Alanine--tRNA ligase, cytoplasmic (AlaRS), Drosophila melanogaster

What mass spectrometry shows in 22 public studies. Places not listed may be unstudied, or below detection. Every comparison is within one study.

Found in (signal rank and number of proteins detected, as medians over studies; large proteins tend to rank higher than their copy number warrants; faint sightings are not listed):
S2R+ cells; #28 of 4200 (1 study)
preblastoderm embryo extract; #55 of 2500 (1 study)
S2 cells (Drosophila melanogaster with Cricket paralysis virus); #130 of 1400 (1 study)
testis; #300 of 5700 (1 study)
S2 cells; #140 of 1400 (1 study)
embryo; #240 of 1600 (1 study)
midgut; #290 of 1400 (3 studies, 140 to 360)
prepupa; #660 of 6900 (1 study)
larva; #640 of 5100 (2 studies, 610 to 680)
flight muscle; #520 of 2200 (1 study)
head; #830 of 4600 (4 studies, 270 to 1300)
whole body; #900 of 3100 (3 studies, 330 to 1200)
male accessory gland; #940 of 1500 (1 study)

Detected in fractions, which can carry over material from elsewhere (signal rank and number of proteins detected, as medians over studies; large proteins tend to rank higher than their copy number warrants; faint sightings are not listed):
L2-4 cells, cytoplasm; #160 of 3300 (1 study)
L2-4 cells, membranes; #230 of 3900 (1 study)
L2-4 cells, soluble nuclear extract; #310 of 3800 (1 study)
L2-4 cells, chromatin; #360 of 3400 (1 study)
ovarian somatic cells, chromatin; #160 of 690 (1 study)
Kc167 cells, nucleus; #530 of 3600 (1 study)
brain, mitochondria; #470 of 2000 (1 study)